Title: FTN_0720 (Transcriptional regulator, IclR family) in Francisella tularensis

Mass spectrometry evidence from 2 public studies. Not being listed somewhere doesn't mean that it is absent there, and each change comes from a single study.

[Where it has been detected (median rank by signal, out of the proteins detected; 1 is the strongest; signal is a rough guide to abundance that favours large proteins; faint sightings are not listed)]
cultured cells	no. 110 of 1300 (1 study)

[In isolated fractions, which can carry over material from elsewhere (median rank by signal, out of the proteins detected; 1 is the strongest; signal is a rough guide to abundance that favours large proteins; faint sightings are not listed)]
cultured cells, membranes	no. 160 of 1100 (1 study)

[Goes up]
membrane-enriched fraction of Francisella tularensis subsp. novicida U112 cultures; lpxD1 null mutant vs wild type, both at 21 °C: 1.5-fold (n=3)